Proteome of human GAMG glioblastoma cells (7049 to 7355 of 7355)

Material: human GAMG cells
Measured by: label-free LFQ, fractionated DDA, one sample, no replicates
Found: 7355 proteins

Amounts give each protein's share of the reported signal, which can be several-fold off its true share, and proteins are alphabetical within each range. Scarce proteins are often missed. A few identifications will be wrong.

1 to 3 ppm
gene,accession,name
ALKBH3,Q96Q83,Alpha-ketoglutarate-dependent dioxygenase alkB homolog 3
CSNK1G2,P78368,Casein kinase I isoform gamma-2
JMJD1C,Q15652,Probable JmjC domain-containing histone demethylation protein 2C
MID1IP1,Q9NPA3,Mid1-interacting protein 1
MMP2,P08253,72 kDa type IV collagenase
NUFIP1,Q9UHK0,FMR1-interacting protein NUFIP1
PACC1,Q9H813,Proton-activated chloride channel
PDZK1/PDZK1P1,Q5T2W1,Na(+)/H(+) exchange regulatory cofactor NHE-RF3
POMGNT2,Q8NAT1,"Protein O-linked-mannose beta-1,4-N-acetylglucosaminyltransferase 2"
PPP1R12B,O60237,Protein phosphatase 1 regulatory subunit 12B
SNX16,P57768,Sorting nexin-16
TMEM120B,A0PK00,Transmembrane protein 120B

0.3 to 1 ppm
symbol,accession,protein name
ABCA2,Q9BZC7,ATP-binding cassette sub-family A member 2
ABHD13,Q7L211,Protein ABHD13
ADAT1,Q9BUB4,tRNA-specific adenosine deaminase 1
ADCY6,O43306,Adenylate cyclase type 6
AFAP1L1,Q8TED9,Actin filament-associated protein 1-like 1
AGA,P20933,N(4)-(beta-N-acetylglucosaminyl)-L-asparaginase
ALKBH8,Q96BT7,tRNA (carboxymethyluridine(34)-5-O)-methyltransferase ALKBH8
ANK1,P16157,Ankyrin-1
ANKRD11,Q6UB99,Ankyrin repeat domain-containing protein 11
ANKS3,Q6ZW76,Ankyrin repeat and SAM domain-containing protein 3
ARFGEF3,Q5TH69,Brefeldin A-inhibited guanine nucleotide-exchange protein 3
ARHGEF3,Q9NR81,Rho guanine nucleotide exchange factor 3
ARL5B,Q96KC2,ADP-ribosylation factor-like protein 5B
ARSA,P15289,Arylsulfatase A
ARSK,Q6UWY0,Arylsulfatase K
ARVCF,O00192,Splicing regulator ARVCF
ASXL1,Q8IXJ9,Polycomb group protein ASXL1
B3GALNT1,O75752,"UDP-GalNAc:beta-1,3-N-acetylgalactosaminyltransferase 1"
B3GALNT2,Q8NCR0,"UDP-GalNAc:beta-1,3-N-acetylgalactosaminyltransferase 2"
B3KN94,B3KN94,"cDNA FLJ13982 fis, clone Y79AA1001711, highly similar to 60 kDa SS-A/Ro ribonucleoprotein"
B4DYS2,B4DYS2,"cDNA FLJ53246, moderately similar to Zinc finger protein 451"
B4E138,B4E138,"cDNA FLJ50940, highly similar to PHD finger protein 6"
B7Z363,B7Z363,cDNA FLJ58775
BAK1,Q16611,Bcl-2 homologous antagonist/killer
BANP,B4DE54,Protein BANP
BBS2,Q9BXC9,BBSome complex member BBS2
BBS7,Q8IWZ6,BBSome complex member BBS7
BCDIN3D,Q7Z5W3,RNA 5'-monophosphate methyltransferase
BICRA,Q9NZM4,BRD4-interacting chromatin-remodeling complex-associated protein
BMPR1A,P36894,Bone morphogenetic protein receptor type-1A
BRPF3,Q9ULD4,Bromodomain and PHD finger-containing protein 3
BTBD9,Q96Q07,BTB/POZ domain-containing protein 9
C19orf12,Q9NSK7,Protein C19orf12
C2orf69,Q8N8R5,Mitochondrial protein C2orf69
C6orf136,Q5SQH8,Uncharacterized protein C6orf136
CALHM5,Q8N5C1,Calcium homeostasis modulator protein 5
CAMKK1,Q8N5S9,Calcium/calmodulin-dependent protein kinase kinase 1
CBX2,Q14781,Chromobox protein homolog 2
CCDC85C,A6NKD9,Coiled-coil domain-containing protein 85C
CCHCR1,Q8TD31,Coiled-coil alpha-helical rod protein 1
CCND1,P24385,G1/S-specific cyclin-D1
CCND3,P30281,G1/S-specific cyclin-D3
CCSER2,Q9H7U1,Serine-rich coiled-coil domain-containing protein 2
CDC7,O00311,Cell division cycle 7-related protein kinase
CDK10,Q15131,Cyclin-dependent kinase 10
CENPA,P49450,Histone H3-like centromeric protein A
CEP135,Q66GS9,Centrosomal protein of 135 kDa
CEP350,Q5VT06,Centrosome-associated protein 350
CEP89,Q96ST8,Centrosomal protein of 89 kDa
CERS5,F8W1K4,Ceramide synthase 5
CHST11,Q9NPF2,Carbohydrate sulfotransferase 11
CINP,Q9BW66,Cyclin-dependent kinase 2-interacting protein
CNOT8,Q9UFF9,CCR4-NOT transcription complex subunit 8
CNST,Q6PJW8,Consortin
CNTROB,Q8N137,Centrobin
COQ2,Q96H96,"4-hydroxybenzoate polyprenyltransferase, mitochondrial"
CORO2A,Q92828,Coronin-2A
CRIM1,Q9NZV1,Cysteine-rich motor neuron 1 protein
CRMP1,Q14194,Dihydropyrimidinase-related protein 1
CYREN,Q9BWK5,Cell cycle regulator of non-homologous end joining
CYTH1,Q15438,Cytohesin-1
DAPK2,Q9UIK4,Death-associated protein kinase 2
DBF4,Q9UBU7,Protein DBF4 homolog A
DCAF10,Q5QP82,DDB1- and CUL4-associated factor 10
DCAF4,Q8WV16,DDB1- and CUL4-associated factor 4
DCUN1D3,Q8IWE4,DCN1-like protein 3
DDX11L8,A8MPP1,Putative ATP-dependent DNA helicase DDX11-like protein 8
DEPDC1,Q5TB30,DEP domain-containing protein 1A
DESI2,Q9BSY9,Deubiquitinase DESI2
DISP2,A7MBM2,Protein dispatched homolog 2
DLC1,Q96QB1,Rho GTPase-activating protein 7
DNAJB14,Q8TBM8,DnaJ homolog subfamily B member 14
DNAJC18,Q9H819,DnaJ homolog subfamily C member 18
DPYD,Q12882,Dihydropyrimidine dehydrogenase [NADP(+)]
DZIP3,Q86Y13,E3 ubiquitin-protein ligase DZIP3
EDRF1,Q3B7T1,Erythroid differentiation-related factor 1
EEIG2,Q5T8I3,EEIG family member 2
ELAC1,Q9H777,Zinc phosphodiesterase ELAC protein 1
ELK3,P41970,ETS domain-containing protein Elk-3
ELL2,O00472,RNA polymerase II elongation factor ELL2
EME1,Q96AY2,Structure-specific endonuclease subunit EME1
EPHA5,P54756,Ephrin type-A receptor 5
ESR1,P03372,Estrogen receptor
ESRRA,P11474,Steroid hormone receptor ERR1
FBRSL1,Q9HCM7,Fibrosin-1-like protein
FBXL16,Q8N461,F-box/LRR-repeat protein 16
FBXL2,Q9UKC9,F-box/LRR-repeat protein 2
FBXL3,Q9UKT7,F-box/LRR-repeat protein 3
FYN,P06241,Tyrosine-protein kinase Fyn
GALNT4,Q8N4A0,Polypeptide N-acetylgalactosaminyltransferase 4
GDPGP1,Q6ZNW5,GDP-D-glucose phosphorylase 1
GLRX2,Q9NS18,"Glutaredoxin-2, mitochondrial"
GPATCH2,Q9NW75,G patch domain-containing protein 2
GPR108,Q9NPR9,Protein GPR108
GPRC5B,Q9NZH0,G-protein coupled receptor family C group 5 member B
GTPBP3,Q969Y2,"5-taurinomethyluridine-[tRNA] synthase subunit GTPB3, mitochondrial"
HOMEZ,Q8IX15,Homeobox and leucine zipper protein Homez
HPS4,Q9NQG7,BLOC-3 complex member HPS4
HRMT1L2,Q5U8W9,type I protein arginine methyltransferase
HSPBAP1,Q96EW2,HSPB1-associated protein 1
IFT52,Q9Y366,Intraflagellar transport protein 52 homolog
IFT88,Q13099,Intraflagellar transport protein 88 homolog
IGFBP3,P17936,Insulin-like growth factor-binding protein 3
INO80B,Q9C086,INO80 complex subunit B
INSR,P06213,Insulin receptor
JAK2,O60674,Tyrosine-protein kinase JAK2
JARID2,Q92833,Protein Jumonji
KANK1,Q14678,KN motif and ankyrin repeat domain-containing protein 1
KBTBD6,Q86V97,Kelch repeat and BTB domain-containing protein 6
KCTD17,Q8N5Z5,BTB/POZ domain-containing protein KCTD17
KDELR3,O43731,ER lumen protein-retaining receptor 3
KHNYN,O15037,Protein KHNYN
KLC3,Q6P597,Kinesin light chain 3
KLF3,P57682,Krueppel-like factor 3
KLHL21,Q9UJP4,Kelch-like protein 21
KLHL25,Q9H0H3,Kelch-like protein 25
L3MBTL1,Q9Y468,Lethal(3)malignant brain tumor-like protein 1
L3MBTL2,Q969R5,Lethal(3)malignant brain tumor-like protein 2
LIPG,Q9Y5X9,Endothelial lipase
LPXN,O60711,Leupaxin
MAML1,Q92585,Mastermind-like protein 1
MANEA,Q5SRI9,"Glycoprotein endo-alpha-1,2-mannosidase"
MAPK12,P53778,Mitogen-activated protein kinase 12
MARF1,Q9Y4F3,Meiosis regulator and mRNA stability factor 1
MBD4,O95243,Methyl-CpG-binding domain protein 4
MDFIC,Q9P1T7,MyoD family inhibitor domain-containing protein
MFHAS1,Q9Y4C4,Malignant fibrous histiocytoma-amplified sequence 1
MIIP,Q5JXC2,Migration and invasion-inhibitory protein
MLH3,Q9UHC1,DNA mismatch repair protein Mlh3
MLX,Q9UH92,Max-like protein X
MMAA,Q8IVH4,"Methylmalonic aciduria type A protein, mitochondrial"
MNT,Q99583,Max-binding protein MNT
MON1A,Q86VX9,Vacuolar fusion protein MON1 homolog A
MRNIP,Q6NTE8,MRN complex-interacting protein
MROH1,Q8NDA8,Maestro heat-like repeat-containing protein family member 1
MSL2,Q9HCI7,E3 ubiquitin-protein ligase MSL2
MSX2,P35548,Homeobox protein MSX-2
MTCL3,Q5TF21,Microtubule cross-linking factor 3
MTMR10,Q9NXD2,Myotubularin-related protein 10
MTRF1,O75570,"Peptide chain release factor 1, mitochondrial"
MYBL2,P10244,Myb-related protein B
NACC2,Q96BF6,Nucleus accumbens-associated protein 2
NDEL1,A0A1G4P1I6,
NDRG4,B7Z9X4,NDRG family member 4
NEURL4,Q96JN8,Neuralized-like protein 4
NLRX1,Q86UT6,NLR family member X1
NRSN2,Q9GZP1,Neurensin-2
NSD1,Q96L73,"Histone-lysine N-methyltransferase, H3 lysine-36 specific"
NSUN6,Q8TEA1,tRNA (cytosine(72)-C(5))-methyltransferase NSUN6
NTAN1,Q96AB6,Protein N-terminal asparagine amidohydrolase
OPHN1,O60890,Oligophrenin-1
OSBPL5,Q9H0X9,Oxysterol-binding protein-related protein 5
PAAT,Q9H8K7,ATPase PAAT
PALM3,A6NDB9,Paralemmin-3
PAN2,Q504Q3,PAN2-PAN3 deadenylation complex catalytic subunit PAN2
PAPOLG,Q9BWT3,Poly(A) polymerase gamma
PBX2,P40425,Pre-B-cell leukemia transcription factor 2
PCSK1N,Q9UHG2,ProSAAS
PDP2,Q9P2J9,"[Pyruvate dehydrogenase [acetyl-transferring]]-phosphatase 2, mitochondrial"
PHLPP2,Q6ZVD8,PH domain leucine-rich repeat-containing protein phosphatase 2
PITPNC1,A0A0C4DGP0,Cytoplasmic phosphatidylinositol transfer protein 1
PLEKHG2,Q9H7P9,Pleckstrin homology domain-containing family G member 2
PLEKHG3,A1L390,Pleckstrin homology domain-containing family G member 3
PLEKHG4,Q58EX7,Puratrophin-1
PLEKHJ1,Q9NW61,Pleckstrin homology domain-containing family J member 1
POC1B,Q8TC44,POC1 centriolar protein homolog B
PODXL2,Q9NZ53,Podocalyxin-like protein 2
POGLUT2,Q6UW63,Protein O-glucosyltransferase 2
POMT2,Q9UKY4,Protein O-mannosyl-transferase 2
PPP1R13B,Q96KQ4,Apoptosis-stimulating of p53 protein 1
PPP2R3C,Q969Q6,Serine/threonine-protein phosphatase 2A regulatory subunit B'' subunit gamma
PRDM2,Q13029,PR domain zinc finger protein 2
PRUNE1,Q86TP1,Exopolyphosphatase PRUNE1
PTPDC1,A2A3K4,Protein tyrosine phosphatase domain-containing protein 1
PWWP2A,Q96N64,PWWP domain-containing protein 2A
QSOX1,O00391,Sulfhydryl oxidase 1
RAB3IP,Q96QF0,Rab-3A-interacting protein
RAB9B,Q9NP90,Ras-related protein Rab-9B
RAD51D,O75771,DNA repair protein RAD51 homolog 4
RAD54L,Q92698,DNA repair and recombination protein RAD54-like
RAD9A,Q99638,Cell cycle checkpoint control protein RAD9A
RASSF3,Q86WH2,Ras association domain-containing protein 3
RBM23,Q86U06,Probable RNA-binding protein 23
RECQL5,O94762,ATP-dependent DNA helicase Q5
REL,Q04864,Proto-oncogene c-Rel
RELB,Q01201,Transcription factor RelB
RERG,Q96A58,Ras-related and estrogen-regulated growth inhibitor
REST,Q13127,RE1-silencing transcription factor
RGPD1/RGPD2,P0DJD0,RANBP2-like and GRIP domain-containing protein 1
RGS14,O43566,Regulator of G-protein signaling 14
RHPN2,Q8IUC4,Rhophilin-2
RILP,Q96NA2,Rab-interacting lysosomal protein
RILPL2,Q969X0,RILP-like protein 2
RLIM,Q9NVW2,E3 ubiquitin-protein ligase RLIM
RMI1,Q9H9A7,RecQ-mediated genome instability protein 1
RNF4,P78317,E3 ubiquitin-protein ligase RNF4
ROBO1,Q9Y6N7,Roundabout homolog 1
ROR1,Q01973,Inactive tyrosine-protein kinase transmembrane receptor ROR1
RPP21,Q9H633,Ribonuclease P protein subunit p21
RWDD2A,Q9UIY3,RWD domain-containing protein 2A
SERPINB7,O75635,Serpin B7
SETDB1,Q15047,Histone-lysine N-methyltransferase SETDB1
SFMBT1,Q9UHJ3,Scm-like with four MBT domains protein 1
SGO2,Q562F6,Shugoshin 2
SH3YL1,Q96HL8,SH3 domain-containing YSC84-like protein 1
SIAH2,O43255,E3 ubiquitin-protein ligase SIAH2
SIK2,Q9H0K1,Serine/threonine-protein kinase SIK2
SKP2,Q13309,S-phase kinase-associated protein 2
SLC22A5,O76082,Organic cation/carnitine transporter 2
SLC35D2,Q76EJ3,Nucleotide sugar transporter SLC35D2
SMARCAD1,Q9H4L7,SWI/SNF-related matrix-associated actin-dependent regulator of chromatin subfamily A containing DEAD/H box 1
SMCR8,Q8TEV9,Guanine nucleotide exchange protein SMCR8
SNAP47,Q5SQN1,Synaptosomal-associated protein 47
SNAPC4,Q5SXM2,snRNA-activating protein complex subunit 4
SNAPC5,O75971,snRNA-activating protein complex subunit 5
SNX19,Q92543,Sorting nexin-19
SPICE1,Q8N0Z3,Spindle and centriole-associated protein 1
SPOP,O43791,Speckle-type POZ protein
SPTA1,P02549,"Spectrin alpha chain, erythrocytic 1"
SREBF2,Q12772,Sterol regulatory element-binding protein 2
ST3GAL2,Q16842,"CMP-N-acetylneuraminate-beta-galactosamide-alpha-2,3-sialyltransferase 2"
ST3GAL4,Q11206,"CMP-N-acetylneuraminate-beta-galactosamide-alpha-2,3-sialyltransferase 4"
ST6GALNAC4,A8K7N4,"alpha-N-acetylneuraminyl-2,3-beta-galactosyl-1,3-N-acetylgalactosaminide6-alpha-sialyltransferase"
STAP2,Q9UGK3,Signal-transducing adaptor protein 2
STEAP1,Q9UHE8,STEAP1 protein
STOML1,Q9UBI4,Stomatin-like protein 1
SUFU,Q9UMX1,Suppressor of fused homolog
SUPT7L,O94864,STAGA complex 65 subunit gamma
SYT1,P21579,Synaptotagmin-1
TAF11,Q15544,Transcription initiation factor TFIID subunit 11
TAF1A,Q15573,TATA box-binding protein-associated factor RNA polymerase I subunit A
TAF8,Q7Z7C8,Transcription initiation factor TFIID subunit 8
TARS3,A2RTX5,"Threonine--tRNA ligase 2, cytoplasmic"
TBC1D22B,Q9NU19,TBC1 domain family member 22B
TBCK,Q8TEA7,TBC domain-containing protein kinase-like protein
TCEA2,Q15560,Transcription elongation factor A protein 2
TCEAL9,Q9UHQ7,Transcription elongation factor A protein-like 9
TEDC1,Q86SX3,Tubulin epsilon and delta complex protein 1
TENM3,Q9P273,Teneurin-3
TENT2,Q6PIY7,Poly(A) RNA polymerase GLD2
TERF1,P54274,Telomeric repeat-binding factor 1
TESK1,Q15569,Dual specificity testis-specific protein kinase 1
TFPT,P0C1Z6,TCF3 fusion partner
TGFBR1,P36897,TGF-beta receptor type-1
TICAM1,Q8IUC6,TIR domain-containing adapter molecule 1
TINAGL1,Q9GZM7,Tubulointerstitial nephritis antigen-like
TMEM67,Q5HYA8,Meckelin
TOP1MT,E5RIC7,DNA topoisomerase I
TOR2A,Q5JU69,Torsin-2A
TPCN2,Q8NHX9,Two pore channel protein 2
TPGS1,Q6ZTW0,Tubulin polyglutamylase complex subunit 1
TPPP3,Q9BW30,Tubulin polymerization-promoting protein family member 3
TRAF3IP2,O43734,E3 ubiquitin ligase TRAF3IP2
TTC7B,Q86TV6,Tetratricopeptide repeat protein 7B
TWNK,Q96RR1,Twinkle mtDNA helicase
UBE3D,Q7Z6J8,E3 ubiquitin-protein ligase E3D
UBN2,Q6ZU65,Ubinuclein-2
UBR3,Q6ZT12,E3 ubiquitin-protein ligase UBR3
UNC13B,O14795,Protein unc-13 homolog B
USP35,Q9P2H5,Ubiquitin carboxyl-terminal hydrolase 35
USP54,Q70EL1,Ubiquitin carboxyl-terminal hydrolase 54
USP6NL,Q92738,USP6 N-terminal-like protein
VPS26C,O14972,Vacuolar protein sorting-associated protein 26C
VPS54,Q9P1Q0,Vacuolar protein sorting-associated protein 54
WDR37,Q9Y2I8,WD repeat-containing protein 37
YJU2B,P13994,Probable splicing factor YJU2B
ZBTB17,Q13105,Zinc finger and BTB domain-containing protein 17
ZBTB48,P10074,Zinc finger and BTB domain-containing protein 48
ZFHX3,Q15911,Zinc finger homeobox protein 3
ZFP37,Q9Y6Q3,Zinc finger protein 37 homolog
ZFP62,Q8NB50,Zinc finger protein 62 homolog
ZFPM1,Q8IX07,Zinc finger protein ZFPM1
ZNF106,Q9H2Y7,Zinc finger protein 106
ZNF12,P17014,Zinc finger protein 12
ZNF121,P58317,Zinc finger protein 121
ZNF3,P17036,Zinc finger protein 3
ZNF460,Q14592,Zinc finger protein 460
ZNF513,Q8N8E2,Zinc finger protein 513
ZNF608,Q9ULD9,Zinc finger protein 608
ZNF618,Q5T7W0,Zinc finger protein 618
ZNF644,Q9H582,Zinc finger protein 644
ZNF696,Q9H7X3,Zinc finger protein 696
ZNF768,Q9H5H4,Zinc finger protein 768
ZNF827,Q17R98,Zinc finger protein 827

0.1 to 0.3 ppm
symbol,accession,protein
ANKH,Q9HCJ1,Mineralization regulator ANKH
AP3B2,Q13367,AP-3 complex subunit beta-2
DOT1L,Q8TEK3,"Histone-lysine N-methyltransferase, H3 lysine-79 specific"
GLYCTK,Q8IVS8,Glycerate kinase
GMIP,Q9P107,GEM-interacting protein
LRRK2,Q5S007,Leucine-rich repeat serine/threonine-protein kinase 2
NCOA1,Q15788,Nuclear receptor coactivator 1
NDST2,P52849,Bifunctional heparan sulfate N-deacetylase/N-sulfotransferase 2
P4HTM,Q9NXG6,Transmembrane prolyl 4-hydroxylase
USP20,Q9Y2K6,Ubiquitin carboxyl-terminal hydrolase 20
ZFYVE9,O95405,Zinc finger FYVE domain-containing protein 9